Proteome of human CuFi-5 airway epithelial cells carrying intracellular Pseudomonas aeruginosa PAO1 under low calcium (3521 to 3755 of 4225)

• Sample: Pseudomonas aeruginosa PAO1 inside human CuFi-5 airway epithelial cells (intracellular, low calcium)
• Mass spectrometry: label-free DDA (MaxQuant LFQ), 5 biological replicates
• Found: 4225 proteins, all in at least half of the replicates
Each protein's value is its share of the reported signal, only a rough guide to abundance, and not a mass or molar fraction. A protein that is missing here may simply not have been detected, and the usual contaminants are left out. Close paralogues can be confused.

• FECH Ferrochelatase, mitochondrial from Homo sapiens | 23 ppm
• RAB23 Ras-related protein Rab-23 from Homo sapiens | 23 ppm
• NDUFAF4 NADH dehydrogenase [ubiquinone] 1 alpha subcomplex assembly factor 4 from Homo sapiens | 23 ppm
• ATP6V1C1 V-type proton ATPase subunit C 1 from Homo sapiens | 23 ppm
• CHCHD6 MICOS complex subunit MIC25 from Homo sapiens | 23 ppm
• EIF3B Eukaryotic translation initiation factor 3 subunit B from Homo sapiens | 23 ppm
• CPNE1 Copine-1 from Homo sapiens | 23 ppm
• trhO tRNA uridine(34) hydroxylase from Pseudomonas aeruginosa | 23 ppm
• TAF15 TATA-binding protein-associated factor 2N from Homo sapiens | 23 ppm
• ELMOD2 ELMO domain-containing protein 2 from Homo sapiens | 23 ppm
• RAP1GDS1 Rap1 GTPase-GDP dissociation stimulator 1 from Homo sapiens | 23 ppm
• WDR77 Methylosome protein WDR77 from Homo sapiens | 23 ppm
• ACOT8 Acyl-coenzyme A thioesterase 8 from Homo sapiens | 23 ppm
• TMX4 Thioredoxin-related transmembrane protein 4 from Homo sapiens | 23 ppm
• MAN2A1 Alpha-mannosidase 2 from Homo sapiens | 23 ppm
• PEX3 Peroxisomal biogenesis factor 3 from Homo sapiens | 23 ppm
• PTPRF Receptor-type tyrosine-protein phosphatase F from Homo sapiens | 23 ppm
• metR HTH-type transcriptional regulator MetR from Pseudomonas aeruginosa | 23 ppm
• AP2S1 AP-2 complex subunit sigma from Homo sapiens | 23 ppm
• PA4992 NADP-dependent oxidoreductase domain-containing protein from Pseudomonas aeruginosa | 23 ppm
• MEAK7 MTOR-associated protein MEAK7 from Homo sapiens | 23 ppm
• PREB Guanine nucleotide-exchange factor SEC12 from Homo sapiens | 23 ppm
• RAB38 Ras-related protein Rab-38 from Homo sapiens | 23 ppm
• PA4179 Probable porin from Pseudomonas aeruginosa | 23 ppm
• PA0602 Probable binding protein component of ABC transporter from Pseudomonas aeruginosa | 23 ppm
• PA1965 Lipoprotein from Pseudomonas aeruginosa | 23 ppm
• RBM12 RNA-binding protein 12 from Homo sapiens | 23 ppm
• PA5152 Probable ATP-binding component of ABC transporter from Pseudomonas aeruginosa | 23 ppm
• GCDH Glutaryl-CoA dehydrogenase, mitochondrial from Homo sapiens | 23 ppm
• LLPH Protein LLP homolog from Homo sapiens | 23 ppm
• PA3797 Omega-amidase YafV from Pseudomonas aeruginosa | 23 ppm
• NSFL1C NSFL1 cofactor p47 from Homo sapiens | 23 ppm
• ALG2 Alpha-1,3/1,6-mannosyltransferase ALG2 from Homo sapiens | 23 ppm
• PA4035 FecR protein domain-containing protein from Pseudomonas aeruginosa | 23 ppm
• DNM2 Dynamin-2 from Homo sapiens | 23 ppm
• DDX24 ATP-dependent RNA helicase DDX24 from Homo sapiens | 23 ppm
• SUGP2 SURP and G-patch domain-containing protein 2 from Homo sapiens | 23 ppm
• NNMT Nicotinamide N-methyltransferase from Homo sapiens | 23 ppm
• CDH3 Cadherin-3 from Homo sapiens | 23 ppm
• PRPF3 U4/U6 small nuclear ribonucleoprotein Prp3 from Homo sapiens | 23 ppm
• SNX2 Sorting nexin-2 from Homo sapiens | 23 ppm
• RBM15 RNA-binding protein 15 from Homo sapiens | 23 ppm
• EIF3A Eukaryotic translation initiation factor 3 subunit A from Homo sapiens | 23 ppm
• PA5317 Probable binding protein component of ABC dipeptide transporter from Pseudomonas aeruginosa | 23 ppm
• CNOT1 CCR4-NOT transcription complex subunit 1 from Homo sapiens | 23 ppm
• EIF2A Eukaryotic translation initiation factor 2A from Homo sapiens | 23 ppm
• DNAJC7 DnaJ homolog subfamily C member 7 from Homo sapiens | 23 ppm
• BCKDHA 2-oxoisovalerate dehydrogenase subunit alpha, mitochondrial from Homo sapiens | 23 ppm
• SMCHD1 Structural maintenance of chromosomes flexible hinge domain-containing protein 1 from Homo sapiens | 23 ppm
• FNDC3B Fibronectin type III domain-containing protein 3B from Homo sapiens | 23 ppm
• ALDH1A2 Retinal dehydrogenase 2 from Homo sapiens | 23 ppm
• DIS3 Exosome complex exonuclease RRP44 from Homo sapiens | 23 ppm
• PA5236 Probable aromatic hydrocarbon reductase from Pseudomonas aeruginosa | 22 ppm
• SLC27A4 Long-chain fatty acid transport protein 4 from Homo sapiens | 22 ppm
• nadB L-aspartate oxidase from Pseudomonas aeruginosa | 22 ppm
• RAB3B Ras-related protein Rab-3B from Homo sapiens | 22 ppm
• PA2229 MOSC domain-containing protein from Pseudomonas aeruginosa | 22 ppm
• OASL 2'-5'-oligoadenylate synthase-like protein from Homo sapiens | 22 ppm
• MTAP S-methyl-5'-thioadenosine phosphorylase from Homo sapiens | 22 ppm
• HDGFL2 Hepatoma-derived growth factor-related protein 2 from Homo sapiens | 22 ppm
• AKT2 RAC-beta serine/threonine-protein kinase from Homo sapiens | 22 ppm
• PRPF31 U4/U6 small nuclear ribonucleoprotein Prp31 from Homo sapiens | 22 ppm
• MBOAT2 Membrane-bound glycerophospholipid O-acyltransferase 2 from Homo sapiens | 22 ppm
• PA5003 GNAT family N-acetyltransferase from Pseudomonas aeruginosa | 22 ppm
• COX15 Heme A synthase COX15 from Homo sapiens | 22 ppm
• PA0461 Phospholipid/glycerol acyltransferase domain-containing protein from Pseudomonas aeruginosa | 22 ppm
• IPO8 Importin-8 from Homo sapiens | 22 ppm
• GPC1 Glypican-1 from Homo sapiens | 22 ppm
• MDK Midkine from Homo sapiens | 22 ppm
• POGLUT3 Protein O-glucosyltransferase 3 from Homo sapiens | 22 ppm
• SMARCA4 SWI/SNF-related matrix-associated actin-dependent regulator of chromatin subfamily A member 4 from Homo sapiens | 22 ppm
• PA3131 2-dehydro-3-deoxy-phosphogluconate aldolase from Pseudomonas aeruginosa | 22 ppm
• pbpA Peptidoglycan D,D-transpeptidase MrdA from Pseudomonas aeruginosa | 22 ppm
• lolD Lipoprotein-releasing system ATP-binding protein LolD from Pseudomonas aeruginosa | 22 ppm
• PLSCR3 Phospholipid scramblase 3 from Homo sapiens | 22 ppm
• NOC3L Nucleolar complex protein 3 homolog from Homo sapiens | 22 ppm
• PA2378 Probable aldehyde dehydrogenase from Pseudomonas aeruginosa | 22 ppm
• MIA3 Transport and Golgi organization protein 1 homolog from Homo sapiens | 22 ppm
• EIF3D Eukaryotic translation initiation factor 3 subunit D from Homo sapiens | 22 ppm
• NCKAP1 Nck-associated protein 1 from Homo sapiens | 22 ppm
• SEC23IP SEC23-interacting protein from Homo sapiens | 22 ppm
• GLYR1 Cytokine-like nuclear factor N-PAC from Homo sapiens | 22 ppm
• PA2528 Probable Resistance-Nodulation-Cell Division (RND) efflux membrane fusion protein from Pseudomonas aeruginosa | 22 ppm
• NDUFB8 NADH dehydrogenase [ubiquinone] 1 beta subcomplex subunit 8, mitochondrial from Homo sapiens | 22 ppm
• COPS8 COP9 signalosome complex subunit 8 from Homo sapiens | 22 ppm
• MTA1 Metastasis-associated protein MTA1 from Homo sapiens | 22 ppm
• MRPL40 Large ribosomal subunit protein mL40 from Homo sapiens | 22 ppm
• PA1521 Guanine deaminase from Pseudomonas aeruginosa | 22 ppm
• GLA Alpha-galactosidase A from Homo sapiens | 22 ppm
• SMARCC2 SWI/SNF complex subunit SMARCC2 from Homo sapiens | 22 ppm
• pqsD Anthraniloyl-CoA anthraniloyltransferase from Pseudomonas aeruginosa | 22 ppm
• INTS3 Integrator complex subunit 3 from Homo sapiens | 22 ppm
• SLC35E1 Solute carrier family 35 member E1 from Homo sapiens | 22 ppm
• MMUT Methylmalonyl-CoA mutase, mitochondrial from Homo sapiens | 22 ppm
• AKAP8 A-kinase anchor protein 8 from Homo sapiens | 22 ppm
• VPS4B Vacuolar protein sorting-associated protein 4B from Homo sapiens | 22 ppm
• FERMT2 Fermitin family homolog 2 from Homo sapiens | 22 ppm
• PA4769 Pyruvate dehydrogenase complex repressor from Pseudomonas aeruginosa | 21 ppm
• EML2 Echinoderm microtubule-associated protein-like 2 from Homo sapiens | 21 ppm
• recG ATP-dependent DNA helicase RecG from Pseudomonas aeruginosa | 21 ppm
• TFG Protein TFG from Homo sapiens | 21 ppm
• PA3038 Probable porin from Pseudomonas aeruginosa | 21 ppm
• PA5376 Probable ATP-binding component of ABC transporter from Pseudomonas aeruginosa | 21 ppm
• MRE11 Double-strand break repair protein MRE11 from Homo sapiens | 21 ppm
• BAG3 BAG family molecular chaperone regulator 3 from Homo sapiens | 21 ppm
• PA4323 DUF58 domain-containing protein from Pseudomonas aeruginosa | 21 ppm
• TMEM40 Transmembrane protein 40 from Homo sapiens | 21 ppm
• CLPB Mitochondrial disaggregase from Homo sapiens | 21 ppm
• PA3427 Probable short-chain dehydrogenase from Pseudomonas aeruginosa | 21 ppm
• ABHD12 Lysophosphatidylserine lipase ABHD12 from Homo sapiens | 21 ppm
• NUFIP2 FMR1-interacting protein NUFIP2 from Homo sapiens | 21 ppm
• MFN2 Mitofusin-2 from Homo sapiens | 21 ppm
• DCPS m7GpppX diphosphatase from Homo sapiens | 21 ppm
• ATP13A1 Endoplasmic reticulum transmembrane helix translocase from Homo sapiens | 21 ppm
• DPAGT1 UDP-N-acetylglucosamine--dolichyl-phosphate N-acetylglucosaminephosphotransferase from Homo sapiens | 21 ppm
• NOL10 Nucleolar protein 10 from Homo sapiens | 21 ppm
• PA2027 Uncharacterized protein from Pseudomonas aeruginosa | 21 ppm
• ATP2B1 Plasma membrane calcium-transporting ATPase 1 from Homo sapiens | 21 ppm
• VRK2 Serine/threonine-protein kinase VRK2 from Homo sapiens | 21 ppm
• hmp Flavohemoprotein from Pseudomonas aeruginosa | 21 ppm
• EIF4H Eukaryotic translation initiation factor 4H from Homo sapiens | 21 ppm
• CTNNBL1 Beta-catenin-like protein 1 from Homo sapiens | 21 ppm
• UTP14A U3 small nucleolar RNA-associated protein 14 homolog A from Homo sapiens | 21 ppm
• mnmC tRNA 5-methylaminomethyl-2-thiouridine biosynthesis bifunctional protein MnmC from Pseudomonas aeruginosa | 21 ppm
• PA3054 Peptidase M14 domain-containing protein from Pseudomonas aeruginosa | 21 ppm
• GNL3L Guanine nucleotide-binding protein-like 3-like protein from Homo sapiens | 21 ppm
• PTGS2 Prostaglandin G/H synthase 2 from Homo sapiens | 21 ppm
• LPCAT4 Lysophospholipid acyltransferase LPCAT4 from Homo sapiens | 21 ppm
• pdxB Erythronate-4-phosphate dehydrogenase from Pseudomonas aeruginosa | 21 ppm
• MCTS1/MCTS2 Malignant T-cell-amplified sequence 1 from Homo sapiens | 21 ppm
• SLC35F2 Solute carrier family 35 member F2 from Homo sapiens | 21 ppm
• NCOA5 Nuclear receptor coactivator 5 from Homo sapiens | 21 ppm
• WBP11 WW domain-binding protein 11 from Homo sapiens | 21 ppm
• NTMT1 N-terminal Xaa-Pro-Lys N-methyltransferase 1 from Homo sapiens | 21 ppm
• PXDN Peroxidasin homolog from Homo sapiens | 21 ppm
• MIPEP Mitochondrial intermediate peptidase from Homo sapiens | 21 ppm
• PA5231 Probable ATP-binding/permease fusion ABC transporter from Pseudomonas aeruginosa | 21 ppm
• mexC Resistance-Nodulation-Cell Division (RND) multidrug efflux membrane fusion protein MexC from Pseudomonas aeruginosa | 21 ppm
• PA3696 TIGR00266 family protein from Pseudomonas aeruginosa | 21 ppm
• UBE2I SUMO-conjugating enzyme UBC9 from Homo sapiens | 21 ppm
• PA2529 TldD/PmbA family protein from Pseudomonas aeruginosa | 21 ppm
• NDRG3 Protein NDRG3 from Homo sapiens | 21 ppm
• PLXNA1 Plexin-A1 from Homo sapiens | 21 ppm
• PPIG Peptidyl-prolyl cis-trans isomerase G from Homo sapiens | 21 ppm
• SBDS Ribosome maturation protein SBDS from Homo sapiens | 21 ppm
• rsgA Small ribosomal subunit biogenesis GTPase RsgA from Pseudomonas aeruginosa | 20 ppm
• CPSF1 Cleavage and polyadenylation specificity factor subunit 1 from Homo sapiens | 20 ppm
• PA3922 Uncharacterized protein PA3922 from Pseudomonas aeruginosa | 20 ppm
• HPCAL1/HPCA Hippocalcin-like protein 1 from Homo sapiens | 20 ppm
• ruvB Holliday junction branch migration complex subunit RuvB from Pseudomonas aeruginosa | 20 ppm
• DSG3 Desmoglein-3 from Homo sapiens | 20 ppm
• ADGRE5 Adhesion G protein-coupled receptor E5 from Homo sapiens | 20 ppm
• MET Hepatocyte growth factor receptor from Homo sapiens | 20 ppm
• narX Sensor protein from Pseudomonas aeruginosa | 20 ppm
• MAP7D1 MAP7 domain-containing protein 1 from Homo sapiens | 20 ppm
• PA3458 Probable transcriptional regulator from Pseudomonas aeruginosa | 20 ppm
• tsaC Threonylcarbamoyl-AMP synthase from Pseudomonas aeruginosa | 20 ppm
• LARP7 La-related protein 7 from Homo sapiens | 20 ppm
• PXN Paxillin from Homo sapiens | 20 ppm
• LAMA5 Laminin subunit alpha-5 from Homo sapiens | 20 ppm
• SMC2 Structural maintenance of chromosomes protein 2 from Homo sapiens | 20 ppm
• PA0157 Probable Resistance-Nodulation-Cell Division (RND) efflux membrane fusion protein from Pseudomonas aeruginosa | 20 ppm
• PA4399 Corrinoid adenosyltransferase from Pseudomonas aeruginosa | 20 ppm
• FDXR NADPH:adrenodoxin oxidoreductase, mitochondrial from Homo sapiens | 20 ppm
• ATP6V1D V-type proton ATPase subunit D from Homo sapiens | 20 ppm
• NELFB Negative elongation factor B from Homo sapiens | 20 ppm
• PIGU GPI-anchor transamidase component PIGU from Homo sapiens | 20 ppm
• TGM2 Protein-glutamine gamma-glutamyltransferase 2 from Homo sapiens | 20 ppm
• PA1164 tRNA threonylcarbamoyladenosine dehydratase from Pseudomonas aeruginosa | 20 ppm
• MIA2 Melanoma inhibitory activity protein 2 from Homo sapiens | 20 ppm
• UHRF1 E3 ubiquitin-protein ligase UHRF1 from Homo sapiens | 20 ppm
• SLC12A4 Solute carrier family 12 member 4 from Homo sapiens | 20 ppm
• PA4513 Probable oxidoreductase from Pseudomonas aeruginosa | 20 ppm
• POLDIP3 Polymerase delta-interacting protein 3 from Homo sapiens | 20 ppm
• AKAP8L A-kinase anchor protein 8-like from Homo sapiens | 20 ppm
• fpvB Second ferric pyoverdine receptor FpvB from Pseudomonas aeruginosa | 20 ppm
• PDE12 2',5'-phosphodiesterase 12 from Homo sapiens | 19 ppm
• TRMT112 Multifunctional methyltransferase subunit TRM112-like protein from Homo sapiens | 19 ppm
• PBXIP1 Pre-B-cell leukemia transcription factor-interacting protein 1 from Homo sapiens | 19 ppm
• PA3615 AMP nucleosidase from Pseudomonas aeruginosa | 19 ppm
• MINPP1 Multiple inositol polyphosphate phosphatase 1 from Homo sapiens | 19 ppm
• ACSL1 Long-chain-fatty-acid--CoA ligase 1 from Homo sapiens | 19 ppm
• SIN3A Paired amphipathic helix protein Sin3a from Homo sapiens | 19 ppm
• cpdA Cyclic AMP (cAMP) Phosphodiesterase, CpdA from Pseudomonas aeruginosa | 19 ppm
• ddlA D-alanine--D-alanine ligase A from Pseudomonas aeruginosa | 19 ppm
• PYGL Glycogen phosphorylase, liver form from Homo sapiens | 19 ppm
• NAGK N-acetyl-D-glucosamine kinase from Homo sapiens | 19 ppm
• RPS6KA1 Ribosomal protein S6 kinase alpha-1 from Homo sapiens | 19 ppm
• SRP72 Signal recognition particle subunit SRP72 from Homo sapiens | 19 ppm
• PAF1 RNA polymerase II-associated factor 1 homolog from Homo sapiens | 19 ppm
• CORO1B Coronin-1B from Homo sapiens | 19 ppm
• CRELD2 Protein disulfide isomerase CRELD2 from Homo sapiens | 19 ppm
• EXOSC1 Exosome complex component CSL4 from Homo sapiens | 19 ppm
• SPINT1 Kunitz-type protease inhibitor 1 from Homo sapiens | 19 ppm
• MRPL28 Large ribosomal subunit protein bL28m from Homo sapiens | 19 ppm
• TUBG1/TUBG2 Tubulin gamma-1 chain from Homo sapiens | 19 ppm
• ORC3 Origin recognition complex subunit 3 from Homo sapiens | 19 ppm
• NARS2 Asparaginyl-tRNA synthetase from Homo sapiens | 19 ppm
• FSTL1 Follistatin-related protein 1 from Homo sapiens | 19 ppm
• PDLIM7 PDZ and LIM domain protein 7 from Homo sapiens | 19 ppm
• SUN1 SUN domain-containing protein 1 from Homo sapiens | 19 ppm
• COG4 Conserved oligomeric Golgi complex subunit 4 from Homo sapiens | 19 ppm
• HCFC1 Host cell factor 1 from Homo sapiens | 19 ppm
• ATP2C1 Calcium-transporting ATPase type 2C member 1 from Homo sapiens | 19 ppm
• PA4290 Probable chemotaxis transducer from Pseudomonas aeruginosa | 19 ppm
• UTP20 Small subunit processome component 20 homolog from Homo sapiens | 19 ppm
• ANO10 Anoctamin-10 from Homo sapiens | 19 ppm
• PABPC4 Polyadenylate-binding protein 4 from Homo sapiens | 19 ppm
• PA5148 Probable Fe(2+)-trafficking protein from Pseudomonas aeruginosa | 19 ppm
• trxB2 Thioredoxin reductase from Pseudomonas aeruginosa | 19 ppm
• CEP170 Centrosomal protein of 170 kDa from Homo sapiens | 19 ppm
• pvdR Pyoverdine export membrane fusion protein PvdR from Pseudomonas aeruginosa | 19 ppm
• C6orf120 UPF0669 protein C6orf120 from Homo sapiens | 19 ppm
• SEPTIN10 Septin-10 from Homo sapiens | 19 ppm
• rsmC Ribosomal RNA small subunit methyltransferase C from Pseudomonas aeruginosa | 19 ppm
• PA3020 Probable soluble lytic transglycosylase from Pseudomonas aeruginosa | 19 ppm
• BPNT1 3'(2'),5'-bisphosphate nucleotidase 1 from Homo sapiens | 19 ppm
• STING1 Stimulator of interferon genes protein from Homo sapiens | 19 ppm
• TP53BP1 TP53-binding protein 1 from Homo sapiens | 19 ppm
• cafA Ribonuclease G from Pseudomonas aeruginosa | 19 ppm
• TCEA1 Transcription elongation factor A protein 1 from Homo sapiens | 19 ppm
• IFIT5 Interferon-induced protein with tetratricopeptide repeats 5 from Homo sapiens | 19 ppm
• MAP4K4 Mitogen-activated protein kinase kinase kinase kinase 4 from Homo sapiens | 19 ppm
• CCDC137 Coiled-coil domain-containing protein 137 from Homo sapiens | 19 ppm
• PA3238 Uncharacterized protein from Pseudomonas aeruginosa | 19 ppm
• CAMK2D Calcium/calmodulin-dependent protein kinase type II subunit delta from Homo sapiens | 19 ppm
• CDK5RAP3 CDK5 regulatory subunit-associated protein 3 from Homo sapiens | 19 ppm
• GPT2 Alanine aminotransferase 2 from Homo sapiens | 19 ppm
• PA4657 Renalase from Pseudomonas aeruginosa | 19 ppm
• VASP Vasodilator-stimulated phosphoprotein from Homo sapiens | 19 ppm
• ATXN10 Ataxin-10 from Homo sapiens | 18 ppm
• MST1R Macrophage-stimulating protein receptor from Homo sapiens | 18 ppm
• THOC1 THO complex subunit 1 from Homo sapiens | 18 ppm
• ARSA Arylsulfatase A from Homo sapiens | 18 ppm
• PA3017 Universal stress protein from Pseudomonas aeruginosa | 18 ppm